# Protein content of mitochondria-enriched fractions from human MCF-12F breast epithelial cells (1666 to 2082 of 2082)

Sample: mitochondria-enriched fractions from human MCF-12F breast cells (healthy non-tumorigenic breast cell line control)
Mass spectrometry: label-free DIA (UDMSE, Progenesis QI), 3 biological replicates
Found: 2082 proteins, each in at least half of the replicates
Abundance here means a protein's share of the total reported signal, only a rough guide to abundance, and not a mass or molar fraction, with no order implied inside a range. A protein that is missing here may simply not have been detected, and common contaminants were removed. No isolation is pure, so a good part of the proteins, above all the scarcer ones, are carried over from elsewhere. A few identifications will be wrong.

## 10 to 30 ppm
symbol	name	known location
AASS	Alpha-aminoadipic semialdehyde synthase, mitochondrial	mitochondrion
ABCA13	ATP-binding cassette sub-family A member 13	cytoplasmic vesicle membrane
ABCA7	Phospholipid-transporting ATPase ABCA7	cell membrane and Golgi
ACAA1	3-ketoacyl-CoA thiolase, peroxisomal	peroxisome
ADGRL2	Adhesion G protein-coupled receptor L2	postsynaptic cell membrane
AKT1/AKT3	RAC-alpha serine/threonine-protein kinase	cytoplasm and nucleus
AP1B1	AP-1 complex subunit beta-1	Golgi and cytoplasmic vesicle
APP	Amyloid-beta precursor protein	cell membrane and membrane
ARCN1	Coatomer subunit delta	cytoplasm and Golgi
ARHGEF26	Rho guanine nucleotide exchange factor 26	cell projection and ruffle
BAIAP3	BAI1-associated protein 3	cytoplasm and cytosol
BRD4	Bromodomain-containing protein 4	nucleus and chromosome
CAMK2D	Calcium/calmodulin-dependent protein kinase type II subunit delta	cell membrane and sarcolemma
CAMSAP1	Calmodulin-regulated spectrin-associated protein 1	cytoplasm and cytoskeleton
CAPRIN2	Caprin-2	cytoplasm and mitochondrion
CDC42BPB	Serine/threonine-protein kinase MRCK beta	cytoplasm and cell membrane
CDH12	Cadherin-12	cell membrane
CEP295	Centrosomal protein of 295 kDa	cytoplasm and cytoskeleton
CFAP54	Cilia- and flagella-associated protein 54	cytoplasm and cytoskeleton
CGN	Cingulin	cell junction and tight junction
CHERP	Calcium homeostasis endoplasmic reticulum protein	cytoplasm and perinuclear region
CHP1	Calcineurin B homologous protein 1	nucleus and cytoplasm
CNTNAP2	Contactin-associated protein-like 2	membrane and cell projection
CNTNAP4	Contactin-associated protein-like 4	presynaptic cell membrane
COL11A2	Collagen alpha-2(XI) chain	secreted and extracellular space
COL21A1	Collagen alpha-1(XXI) chain	secreted and extracellular space
CYP4Z2P/CYP4Z1	Putative inactive cytochrome P450 family member 4Z2	membrane
DDX21	Nucleolar RNA helicase 2	nucleus and nucleolus
DDX51	ATP-dependent RNA helicase DDX51	nucleus and nucleolus
DENND2B	DENN domain-containing protein 2B	cytoplasm and cell cortex
DES	Desmin	cytoplasm and myofibril
DHCR7	7-dehydrocholesterol reductase	endoplasmic reticulum
DIP2C	Disco-interacting protein 2 homolog C	
DLGAP2	Disks large-associated protein 2	cell membrane and postsynaptic density
DNAH3	Dynein axonemal heavy chain 3	cytoplasm and cytoskeleton
DNAH9	Dynein axonemal heavy chain 9	cytoplasm and cytoskeleton
DSCAM	Cell adhesion molecule DSCAM	secreted and cell membrane
EHD1	EH domain-containing protein 1	recycling endosome membrane and early endosome membrane
ELMO3	Engulfment and cell motility protein 3	cytoplasm
EML6	Echinoderm microtubule-associated protein-like 6	cytoplasm and cytoskeleton
ESCO1	N-acetyltransferase ESCO1	nucleus and chromosome
EVC	EvC complex member EVC	cell membrane and cytoplasm
FAM186A	Protein FAM186A	
FAM3C	Protein FAM3C	secreted and cytoplasmic vesicle
FHAD1	Forkhead-associated domain-containing protein 1	cell projection and cilium
FKBP4	Peptidyl-prolyl cis-trans isomerase FKBP4	cytoplasm and cytosol
GATD3	Glutamine amidotransferase-like class 1 domain-containing protein 3, mitochondrial	mitochondrion
GRB14	Growth factor receptor-bound protein 14	cytoplasm and endosome membrane
HCFC2	Host cell factor 2	cytoplasm and nucleus
HDLBP	Vigilin	cytoplasm and nucleus
HERC5	E3 ISG15--protein ligase HERC5	cytoplasm and perinuclear region
HSPG2	Basement membrane-specific heparan sulfate proteoglycan core protein	secreted and extracellular space
IDS	Iduronate 2-sulfatase	lysosome
IGF1R	Insulin-like growth factor 1 receptor	cell membrane
IMPDH2	Inosine-5'-monophosphate dehydrogenase 2	cytoplasm and nucleus
KDM5D	Lysine-specific demethylase 5D	nucleus
KIF16B	Kinesin-like protein KIF16B	cytoplasm and cytoskeleton
KMT2C	Histone-lysine N-methyltransferase 2C	nucleus
LGALS1	Galectin-1	secreted and extracellular space
LPCAT1	Lysophosphatidylcholine acyltransferase 1	endoplasmic reticulum and Golgi
MAN2A1	Alpha-mannosidase 2	Golgi
MAP2	Microtubule-associated protein 2	cytoplasm and cytoskeleton
MCPH1	Microcephalin	cytoplasm and cytoskeleton
MICAL3	[F-actin]-monooxygenase MICAL3	cytoplasm and cell cortex
MICU1	Calcium uptake protein 1, mitochondrial	mitochondrion
MON2	Protein MON2 homolog	early endosome membrane
MPHOSPH9	M-phase phosphoprotein 9	cytoplasm and cytoskeleton
MRGBP	MRG/MORF4L-binding protein	nucleus
MRRF	Ribosome-recycling factor, mitochondrial	mitochondrion
MTCL1	Microtubule cross-linking factor 1	lateral cell membrane and apical cell membrane
MYOM2	Myomesin-2	cytoplasm and myofibril
NAV3	Neuron navigator 3	nucleus
NCAPG	Condensin complex subunit 3	nucleus and cytoplasm
NHERF2	Na(+)/H(+) exchange regulatory cofactor NHE-RF2	endomembrane system and nucleus
NIPSNAP1	Protein NipSnap homolog 1	mitochondrion
NOX1	NADPH oxidase 1	cell projection and invadopodium membrane
NSD2	Histone-lysine N-methyltransferase NSD2	nucleus and chromosome
ODF2	Outer dense fiber protein 2	cytoplasm and cytoskeleton
OSBPL8	Oxysterol-binding protein-related protein 8	endoplasmic reticulum and nucleus
PABPC1	Polyadenylate-binding protein 1	cytoplasm and stress granule
PAM	Peptidyl-glycine alpha-amidating monooxygenase	cytoplasmic vesicle and secretory vesicle membrane
PAPSS2	Bifunctional 3'-phosphoadenosine 5'-phosphosulfate synthase 2	
PCBP1	Poly(rC)-binding protein 1	nucleus and cytoplasm
PCDH8	Protocadherin-8	cell membrane and cell projection
PCDHA2	Protocadherin alpha-2	cell membrane
PCDHGB7/PCDHGA8	Protocadherin gamma-B7	cell membrane
PCNT	Pericentrin	cytoplasm and cytoskeleton
PDE1B	Dual specificity calcium/calmodulin-dependent 3',5'-cyclic nucleotide phosphodiesterase 1B	cytoplasm and cytosol
PHF24	PHD finger protein 24	
PIK3C2A	Phosphatidylinositol 4-phosphate 3-kinase C2 domain-containing subunit alpha	cell membrane and cytoplasmic vesicle
PIK3R3	Phosphatidylinositol 3-kinase regulatory subunit gamma	
PIKFYVE	1-phosphatidylinositol 3-phosphate 5-kinase	endosome membrane and early endosome membrane
PITRM1	Presequence protease, mitochondrial	mitochondrion
PLEKHG4B	Pleckstrin homology domain-containing family G member 4B	basal cell membrane and cell junction
POLR3A	DNA-directed RNA polymerase III subunit RPC1	nucleus and cytoplasm
PPP6R3	Serine/threonine-protein phosphatase 6 regulatory subunit 3	cytoplasm and nucleus
PUS10	tRNA pseudouridine synthase Pus10	nucleus and cytoplasm
RABEP1	Rab GTPase-binding effector protein 1	cytoplasm and early endosome
RARS1	Arginine--tRNA ligase, cytoplasmic	cytoplasm and cytosol
RBM15	RNA-binding protein 15	nucleus and nucleoplasm
RIMS1	Regulating synaptic membrane exocytosis protein 1	cell membrane and synapse
RPRD2	Regulation of nuclear pre-mRNA domain-containing protein 2	
RPS23	Small ribosomal subunit protein uS12	cytoplasm and cytosol
RPS8	Small ribosomal subunit protein eS8	cytoplasm and membrane
SEC16A	Protein transport protein Sec16A	endoplasmic reticulum and Golgi
SETBP1	SET-binding protein	nucleus
SLC12A7	Solute carrier family 12 member 7	cell membrane
SLC25A1	Tricarboxylate transport protein, mitochondrial	mitochondrion
SLTM	SAFB-like transcription modulator	nucleus
SMARCA5	SWI/SNF-related matrix-associated actin-dependent regulator of chromatin subfamily A member 5	nucleus and chromosome
SMARCC1	SWI/SNF complex subunit SMARCC1	nucleus and cytoplasm
SMC1A	Structural maintenance of chromosomes protein 1A	nucleus and chromosome
SNRPD3	Small nuclear ribonucleoprotein Sm D3	cytoplasm and cytosol
SNX6	Sorting nexin-6	early endosome and early endosome membrane
SPAG9	C-Jun-amino-terminal kinase-interacting protein 4	cytoplasm and perinuclear region
SRCIN1	SRC kinase signaling inhibitor 1	cytoplasm and cytoskeleton
STON1	Stonin-1	cytoplasm and membrane
SUMF2	Inactive C-alpha-formylglycine-generating enzyme 2	endoplasmic reticulum
SUN1	SUN domain-containing protein 1	nucleus
SYCP1	Synaptonemal complex protein 1	nucleus and chromosome
SYCP2L	Synaptonemal complex protein 2-like	nucleus and chromosome
TANC2	Protein TANC2	cell projection and dendritic spine
THEMIS2	Protein THEMIS2	nucleus and cytoplasm
TMED10	Transmembrane emp24 domain-containing protein 10	endoplasmic reticulum and Golgi
TNKS	Poly [ADP-ribose] polymerase tankyrase-1	cytoplasm and Golgi
TNKS2	Poly [ADP-ribose] polymerase tankyrase-2	cytoplasm and Golgi
TNS1	Tensin-1	cell surface and cell junction
TOP1MT	DNA topoisomerase I, mitochondrial	mitochondrion
UBE2NL	Putative ubiquitin-conjugating enzyme E2 N-like	
UBR4	E3 ubiquitin-protein ligase UBR4	cytoplasm and cytoskeleton
VARS1	Valine--tRNA ligase	
ZFC3H1	Zinc finger C3H1 domain-containing protein	nucleus
ZFYVE26	Zinc finger FYVE domain-containing protein 26	cytoplasm and cytoskeleton
ZNF302	Zinc finger protein 302	nucleus
ZNF536	Zinc finger protein 536	nucleus
ZZEF1	Zinc finger ZZ-type and EF-hand domain-containing protein 1	

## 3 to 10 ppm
gene	protein name	known location
ABCB5	ATP-binding cassette sub-family B member 5	cell membrane
ABLIM3	Actin-binding LIM protein 3	cytoplasm
ACOT2/ACOT1	Acyl-coenzyme A thioesterase 2, mitochondrial	mitochondrion
ACOT9	Acyl-coenzyme A thioesterase 9, mitochondrial	mitochondrion
ACTR3B/ACTR3C	Actin-related protein 3B	cytoplasm and cytoskeleton
ADGB	Androglobin	cell projection and cilium
AHNAK	Neuroblast differentiation-associated protein AHNAK	nucleus
AK9	Adenylate kinase 9	cytoplasm and nucleus
ALDH8A1	2-aminomuconic semialdehyde dehydrogenase	cytoplasm
APEH	Acylamino-acid-releasing enzyme	cytoplasm
ASAH1	Acid ceramidase	lysosome and secreted
ASTN1	Astrotactin-1	cell membrane and perikaryon
ATP11B	Phospholipid-transporting ATPase IF	recycling endosome membrane and early endosome
ATP5ME	ATP synthase F(0) complex subunit e, mitochondrial	mitochondrion
BICDL2	BICD family-like cargo adapter 2	
BIN3	Bridging integrator 3	cytoplasm and cytoskeleton
BLM	RecQ-like DNA helicase BLM	nucleus
BMP1	Bone morphogenetic protein 1	Golgi and secreted
BRF1	Transcription factor IIIB 90 kDa subunit	nucleus
CCDC15	Coiled-coil domain-containing protein 15	cytoplasm and cytoskeleton
CCDC157	Coiled-coil domain-containing protein 157	
CCDC168	Leucine-rich repeat transmembrane protein CCDC168	membrane
CCDC40	Coiled-coil domain-containing protein 40	cytoplasm and cell projection
CCT8	T-complex protein 1 subunit theta	cytoplasm and cytoskeleton
CDH2	Cadherin-2	cell membrane and sarcolemma
CDH23	Cadherin-23	cell membrane
CELSR1	Cadherin EGF LAG seven-pass G-type receptor 1	cell membrane
CEP170	Centrosomal protein of 170 kDa	cytoplasm and cytoskeleton
CHD3	Chromodomain-helicase-DNA-binding protein 3	nucleus and pml body
CHD6	Chromodomain-helicase-DNA-binding protein 6	nucleus and nucleoplasm
CILP2	Cartilage intermediate layer protein 2	secreted and extracellular space
CKAP2L	Cytoskeleton-associated protein 2-like	cytoplasm and cytoskeleton
COL22A1	Collagen alpha-1(XXII) chain	secreted and extracellular space
COLEC12	Collectin-12	membrane
CPOX	Oxygen-dependent coproporphyrinogen-III oxidase, mitochondrial	mitochondrion
CSPP1	Centrosome and spindle pole-associated protein 1	cytoplasm and cytoskeleton
CTNND2	Catenin delta-2	nucleus and cell junction
DCTN2	Dynactin subunit 2	cytoplasm and cytoskeleton
DDX17	Probable ATP-dependent RNA helicase DDX17	nucleus and nucleolus
DDX60L	Probable ATP-dependent RNA helicase DDX60-like	
DNAJA1	DnaJ homolog subfamily A member 1	membrane and cytoplasm
DNAJC15	DnaJ homolog subfamily C member 15	mitochondrion
DNHD1	Dynein heavy chain domain-containing protein 1	cell projection and cilium
DOCK4	Dedicator of cytokinesis protein 4	cell membrane and cell projection
DOCK7	Dedicator of cytokinesis protein 7	cell projection and axon
DYSF	Dysferlin	cell membrane and sarcolemma
EFCAB6	EF-hand calcium-binding domain-containing protein 6	nucleus and cytoplasm
EIF2S1	Eukaryotic translation initiation factor 2 subunit 1	cytoplasm and stress granule
EIF5B	Eukaryotic translation initiation factor 5B	cytoplasm
EMSY	BRCA2-interacting transcriptional repressor EMSY	nucleus
EP400/EP400P1	E1A-binding protein p400	nucleus
EPB41L3	Band 4.1-like protein 3	cytoplasm and cytoskeleton
EPHA6	Ephrin type-A receptor 6	membrane
EPHA8	Ephrin type-A receptor 8	cell membrane and cell projection
EXO1	Exonuclease 1	nucleus
EXOC6B	Exocyst complex component 6B	
FAM98C	Protein FAM98C	
FARP2	FERM, ARHGEF and pleckstrin domain-containing protein 2	
FGFR3	Fibroblast growth factor receptor 3	cell membrane and cytoplasmic vesicle
FLII	Protein flightless-1 homolog	nucleus and cytoplasm
FNDC3A	Fibronectin type-III domain-containing protein 3A	Golgi
FOXK1	Forkhead box protein K1	nucleus and cytoplasm
FRAS1	Extracellular matrix organizing protein FRAS1	cell membrane
FSTL5	Follistatin-related protein 5	secreted
GATAD2A	Transcriptional repressor p66-alpha	nucleus and chromosome
GCN1	Stalled ribosome sensor GCN1	cytoplasm
GDF6	Growth/differentiation factor 6	secreted
GDI2	Rab GDP dissociation inhibitor beta	cytoplasm and membrane
GGCX	Vitamin K-dependent gamma-carboxylase	endoplasmic reticulum
GLG1	Golgi apparatus protein 1	Golgi and cytoplasm
GOLGA5	Golgin subfamily A member 5	Golgi
GRM2	Metabotropic glutamate receptor 2	cell membrane and synapse
GTF2F1	General transcription factor IIF subunit 1	nucleus
GVQW3	Protein GVQW3	
H1-10	Histone H1.10	nucleus and chromosome
HECW2	E3 ubiquitin-protein ligase HECW2	cytoplasm and cytoskeleton
HIP1R	Huntingtin-interacting protein 1-related protein	cytoplasm and perinuclear region
HIPK3	Homeodomain-interacting protein kinase 3	cytoplasm and nucleus
HLA-C/HLA-F	HLA class I histocompatibility antigen, C alpha chain	cell membrane and endoplasmic reticulum
HLTF	Helicase-like transcription factor	cytoplasm and nucleus
HNRNPM	Heterogeneous nuclear ribonucleoprotein M	nucleus and nucleolus
HPS3	BLOC-2 complex member HPS3	cytoplasm and cytosol
ICE1	Little elongation complex subunit 1	nucleus and cajal body
IFI16/PYHIN1	Gamma-interferon-inducible protein 16	nucleus and cytoplasm
IFIH1	Interferon-induced helicase C domain-containing protein 1	cytoplasm and nucleus
IFT172	Intraflagellar transport protein 172 homolog	cell projection and cilium
IGFN1/WRAP53	Immunoglobulin-like and fibronectin type III domain-containing protein 1	nucleus and cytoplasm
ISG15	Ubiquitin-like protein ISG15	cytoplasm and secreted
KDM4A	Lysine-specific demethylase 4A	nucleus
KIF26A	Kinesin-like protein KIF26A	cytoplasm and cytoskeleton
KIF5B	Kinesin-1 heavy chain	cytoplasm and cytoskeleton
KPNA2	Importin subunit alpha-1	cytoplasm and nucleus
LAG3	Lymphocyte activation gene 3 protein	cell membrane and secreted
LEMD3	Inner nuclear membrane protein Man1	nucleus
LOC400499	Vitellogenin domain-containing protein	
LRRC7	Leucine-rich repeat-containing protein 7	cytoplasm and postsynaptic density
LRRFIP2	Leucine-rich repeat flightless-interacting protein 2	
MAP1A	Microtubule-associated protein 1A	cytoplasm and cytoskeleton
MAP4K2	Mitogen-activated protein kinase kinase kinase kinase 2	cytoplasm and basolateral cell membrane
MAP7D1	MAP7 domain-containing protein 1	cytoplasm and cytoskeleton
MARS1	Methionine--tRNA ligase, cytoplasmic	cytoplasm and cytosol
MATR3	Matrin-3	nucleus
MDGA2	MAM domain-containing glycosylphosphatidylinositol anchor protein 2	cell membrane
MDH1B	Putative malate dehydrogenase 1B	
MED12L	Mediator of RNA polymerase II transcription subunit 12-like protein	nucleus
MED17	Mediator of RNA polymerase II transcription subunit 17	nucleus
MMAB	Corrinoid adenosyltransferase MMAB	mitochondrion
MRPS22	Small ribosomal subunit protein mS22	mitochondrion
MT-ND5	NADH-ubiquinone oxidoreductase chain 5	mitochondrion
MUTYH	Adenine DNA glycosylase	nucleus and mitochondrion
MYBBP1A	Myb-binding protein 1A	cytoplasm and nucleus
MYH1	Myosin-1	cytoplasm and myofibril
MYH15	Myosin-15	cytoplasm and myofibril
MYOM3	Myomesin-3	cytoplasm and myofibril
NAA25	N-alpha-acetyltransferase 25, NatB auxiliary subunit	cytoplasm
NAALAD2	N-acetylated-alpha-linked acidic dipeptidase 2	cell membrane
NBPF1	NBPF family member NBPF1	cytoplasm
NEBL	Nebulette	cytoplasm
NFKB1	Nuclear factor NF-kappa-B p105 subunit	cytoplasm and nucleus
NIPSNAP3A/NIPSNAP3B	Protein NipSnap homolog 3A	cytoplasm and cytosol
NPHP3	Nephrocystin-3	cell projection and cilium
NRCAM	Neuronal cell adhesion molecule	cell membrane and cell projection
NTN4	Netrin-4	secreted and extracellular space
PA2G4	Proliferation-associated protein 2G4	cytoplasm and nucleus
PACSIN3	Protein kinase C and casein kinase substrate in neurons protein 3	cytoplasm and cell membrane
PARD3	Partitioning defective 3 homolog	cytoplasm and endomembrane system
PCBP3	Poly(rC)-binding protein 3	cytoplasm
PCDHA4	Protocadherin alpha-4	cell membrane
PCDHGC3	Protocadherin gamma-C3	cell membrane
PCK2	Phosphoenolpyruvate carboxykinase [GTP], mitochondrial	mitochondrion
PDHA1	Pyruvate dehydrogenase E1 component subunit alpha, somatic form, mitochondrial	mitochondrion
PFKFB4	6-phosphofructo-2-kinase/fructose-2,6-bisphosphatase 4	
PFKP/PFKL	ATP-dependent 6-phosphofructokinase, platelet type	cytoplasm
PHF3	PHD finger protein 3	
PIGS	GPI-anchor transamidase component PIGS	endoplasmic reticulum
PLEK2	Pleckstrin-2	cell projection and lamellipodium membrane
PPIE	Peptidyl-prolyl cis-trans isomerase E	nucleus
PPIP5K2	Inositol hexakisphosphate and diphosphoinositol-pentakisphosphate kinase 2	cytoplasm and cytosol
PRKCSH	Glucosidase 2 subunit beta	endoplasmic reticulum
PSMD3	26S proteasome non-ATPase regulatory subunit 3	
PTGFRN	Prostaglandin F2 receptor negative regulator	endoplasmic reticulum and Golgi
PYGB	Glycogen phosphorylase, brain form	
QSER1	Glutamine and serine-rich protein 1	chromosome
RAB5A	Ras-related protein Rab-5A	cell membrane and early endosome membrane
RASD2	GTP-binding protein Rhes	cell membrane
RBBP7	Histone-binding protein RBBP7	nucleus
RNF20	E3 ubiquitin-protein ligase BRE1A	nucleus
ROBO3	Roundabout homolog 3	membrane
SDCCAG8	Serologically defined colon cancer antigen 8	cytoplasm and cytoskeleton
SERPINB7	Serpin B7	cytoplasm
SGSM1	Small G protein signaling modulator 1	Golgi and cytoplasmic vesicle membrane
SH3PXD2B	SH3 and PX domain-containing protein 2B	cytoplasm and cell projection
SLC38A10	Solute carrier family 38 member 10	membrane
SLC6A5	Sodium- and chloride-dependent glycine transporter 2	cell membrane
SLK	STE20-like serine/threonine-protein kinase	cytoplasm
SMPD4	Sphingomyelin phosphodiesterase 4	endoplasmic reticulum and Golgi
SNAPC4	snRNA-activating protein complex subunit 4	nucleus
SND1	Staphylococcal nuclease domain-containing protein 1	cytoplasm and nucleus
SNRPC	U1 small nuclear ribonucleoprotein C	nucleus
SPAG5	Sperm-associated antigen 5	cytoplasm and cytoskeleton
SPEG	Striated muscle preferentially expressed protein kinase	nucleus
SPTBN4	Spectrin beta chain, non-erythrocytic 4	cytoplasm and cytoskeleton
ST8SIA3	Alpha-N-acetylneuraminate alpha-2,8-sialyltransferase ST8SIA3	Golgi
STRCP1/STRC	Putative stereocilin-like protein	secreted
SURF1	Surfeit locus protein 1	mitochondrion
SVEP1	Sushi, von Willebrand factor type A, EGF and pentraxin domain-containing protein 1	secreted and nucleus
SYNCRIP	Heterogeneous nuclear ribonucleoprotein Q	cytoplasm and microsome
TAF1L	Transcription initiation factor TFIID subunit 1-like	nucleus
TANC1	Protein TANC1	postsynaptic density
TAOK3	Serine/threonine-protein kinase TAO3	cytoplasm and cell membrane
TBC1D16	TBC1 domain family member 16	
TBC1D5	TBC1 domain family member 5	endosome membrane and cytoplasmic vesicle
TBCD	Tubulin-specific chaperone D	cell junction and tight junction
THOC2	THO complex subunit 2	nucleus and cytoplasm
TM9SF3	Transmembrane 9 superfamily member 3	membrane
TMEM109	Voltage-gated monoatomic cation channel TMEM109	nucleus and endoplasmic reticulum
TMOD4	Tropomodulin-4	cytoplasm and cytoskeleton
TNS3	Tensin-3	cell junction and focal adhesion
TP53BP1	TP53-binding protein 1	nucleus and chromosome
TRANK1	TPR and ankyrin repeat-containing protein 1	
TRIP12	E3 ubiquitin-protein ligase TRIP12	nucleus and nucleoplasm
TSNARE1	t-SNARE domain-containing protein 1	membrane
TTC41P	Putative tetratricopeptide repeat protein 41	cytoplasm
TTC7A	Tetratricopeptide repeat protein 7A	cytoplasm and cell membrane
UBTF	Nucleolar transcription factor 1	nucleus and nucleolus
URB2	Unhealthy ribosome biogenesis protein 2 homolog	nucleus and nucleolus
USP37	Ubiquitin carboxyl-terminal hydrolase 37	nucleus and chromosome
USP9X	Ubiquitin carboxyl-terminal hydrolase 9X	cytoplasm and cytosol
USP9Y	Ubiquitin carboxyl-terminal hydrolase 9Y	
UVRAG	UV radiation resistance-associated gene protein	late endosome and lysosome
VPS45	Vacuolar protein sorting-associated protein 45	Golgi and endosome membrane
VPS8	Vacuolar protein sorting-associated protein 8 homolog	early endosome
VSIG10L	V-set and immunoglobulin domain-containing protein 10-like	membrane
WFS1	Wolframin	endoplasmic reticulum and cytoplasmic vesicle
WNT9B	Protein Wnt-9b	secreted and extracellular space
XRCC4	DNA repair protein XRCC4	nucleus and chromosome
ZBBX	Zinc finger B-box domain-containing protein 1	
ZC3H13	Zinc finger CCCH domain-containing protein 13	nucleus and nucleoplasm
ZMYM2	Zinc finger MYM-type protein 2	nucleus
ZNF169	Zinc finger protein 169	nucleus
ZNF445	Zinc finger protein 445	nucleus

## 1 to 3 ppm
gene name	description	known location
ALCAM	CD166 antigen	cell membrane and cell projection
ALOX5	Polyunsaturated fatty acid 5-lipoxygenase	cytoplasm and nucleus
ARHGAP32	Rho GTPase-activating protein 32	postsynaptic density and cell projection
ATRX	Transcriptional regulator ATRX	nucleus and chromosome
B4GALT1	Beta-1,4-galactosyltransferase 1	Golgi and cell membrane
BDH1	D-beta-hydroxybutyrate dehydrogenase, mitochondrial	mitochondrion
CAND2	Cullin-associated NEDD8-dissociated protein 2	nucleus
CCDC24	Coiled-coil domain-containing protein 24	
CCDC57	Coiled-coil domain-containing protein 57	cytoplasm and cytoskeleton
CD74	HLA class II histocompatibility antigen gamma chain	cell membrane and endoplasmic reticulum
CEP290	Centrosomal protein of 290 kDa	cytoplasm and cytoskeleton
CHD1	Chromodomain-helicase-DNA-binding protein 1	nucleus and cytoplasm
COL1A1	Collagen alpha-1(I) chain	secreted and extracellular space
CRNKL1	Crooked neck-like protein 1	nucleus
DCUN1D1	DCN1-like protein 1	nucleus and cytoplasm
DNAAF8	Dynein axonemal assembly factor 8	dynein axonemal particle and cytoplasm
EIF2A	Eukaryotic translation initiation factor 2A	
ENPEP	Glutamyl aminopeptidase	cell membrane
ERP29	Endoplasmic reticulum resident protein 29	endoplasmic reticulum and melanosome
FBLN1	Fibulin-1	secreted and extracellular space
FEN1	Flap endonuclease 1	nucleus and nucleolus
GLIS1	Zinc finger protein GLIS1	nucleus
GRHL2	Grainyhead-like protein 2 homolog	nucleus and membrane
HEATR5B	HEAT repeat-containing protein 5B	cytoplasm and perinuclear region
HECTD2	Probable E3 ubiquitin-protein ligase HECTD2	
HMMR	Hyaluronan mediated motility receptor	cell surface and cytoplasm
INTS6	Integrator complex subunit 6	nucleus and chromosome
JPT2	Jupiter microtubule associated homolog 2	cytoplasm and nucleus
KIF21A	Kinesin-like protein KIF21A	cytoplasm and cytoskeleton
KIF22	Kinesin-like protein KIF22	nucleus and cytoplasm
KIFC3	Kinesin-like protein KIFC3	cell junction and adherens junction
LLGL2	LLGL scribble cell polarity complex component 2	cytoplasm
LRP1B	Low-density lipoprotein receptor-related protein 1B	membrane
LRRC47	Leucine-rich repeat-containing protein 47	
MAP4	Microtubule-associated protein 4	cytoplasm and cytoskeleton
MRPL28	Large ribosomal subunit protein bL28m	mitochondrion
MTHFD2	Bifunctional methylenetetrahydrofolate dehydrogenase/cyclohydrolase, mitochondrial	mitochondrion
MTM1	Myotubularin	cytoplasm and cell membrane
MTR	Methionine synthase	cytoplasm
MUC1	Mucin-1	apical cell membrane and secreted
MYO9B	Unconventional myosin-IXb	cytoplasm and cell cortex
NOBOX	Homeobox protein NOBOX	nucleus
NRXN2	Neurexin-2	presynaptic cell membrane
NUP155	Nuclear pore complex protein Nup155	nucleus and nuclear pore complex
PAICS	Bifunctional phosphoribosylaminoimidazole carboxylase/phosphoribosylaminoimidazole succinocarboxamide synthetase	
PLXDC1	Plexin domain-containing protein 1	secreted and cell membrane
PLXNA3	Plexin-A3	cell membrane
PPP2R1A	Serine/threonine-protein phosphatase 2A 65 kDa regulatory subunit A alpha isoform	cytoplasm and nucleus
PRPF6	Pre-mRNA-processing factor 6	nucleus and nucleoplasm
PSD3	PH and SEC7 domain-containing protein 3	cell membrane and cell projection
PTGR2	Prostaglandin reductase 2	cytoplasm
RCC1	Regulator of chromosome condensation	nucleus and chromosome
SASS6	Spindle assembly abnormal protein 6 homolog	cytoplasm and cytoskeleton
SEL1L	Protein sel-1 homolog 1	endoplasmic reticulum
SFXN4	Sideroflexin-4	mitochondrion
SIX6OS1	Protein SIX6OS1	chromosome
STXBP4	Syntaxin-binding protein 4	cytoplasm
SUGP2	SURP and G-patch domain-containing protein 2	nucleus
TCHH	Trichohyalin	
TULP1	Tubby-related protein 1	cytoplasm and cell membrane
UBE2N	Ubiquitin-conjugating enzyme E2 N	nucleus and cytoplasm
VPS13A	Intermembrane lipid transfer protein VPS13A	mitochondrion and endoplasmic reticulum
WASL	Actin nucleation-promoting factor WASL	cytoplasm and cytoskeleton
ZC3H18	Zinc finger CCCH domain-containing protein 18	nucleus
ZGRF1	5'-3' DNA helicase ZGRF1	nucleus
ZNF185	Zinc finger protein 185	cytoplasm and cytoskeleton
ZNF780B/ZNF780A	Zinc finger protein 780B	nucleus

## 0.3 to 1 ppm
gene name	protein	known location
ABCA4	Retinal-specific phospholipid-transporting ATPase ABCA4	membrane and endoplasmic reticulum
ARHGAP4	Rho GTPase-activating protein 4	cytoplasm
ARMC3	Armadillo repeat-containing protein 3	
FAN1	Fanconi-associated nuclease 1	nucleus
FILIP1	Filamin-A-interacting protein 1	cytoplasm and cytoskeleton
MACF1	Microtubule-actin cross-linking factor 1_ isoforms 1/2/3/5	
PIBF1	Progesterone-induced-blocking factor 1	cytoplasm and cytoskeleton
PPP1R12A	Protein phosphatase 1 regulatory subunit 12A	cytoplasm and cytoskeleton
PTPN12	Tyrosine-protein phosphatase non-receptor type 12	cytoplasm and cell junction
PYCR1	Pyrroline-5-carboxylate reductase 1, mitochondrial	mitochondrion
S100A6	Protein S100-A6	nucleus and cytoplasm
UNC13D	Protein unc-13 homolog D	cytoplasm and membrane
UNC45A	Protein unc-45 homolog A	cytoplasm and perinuclear region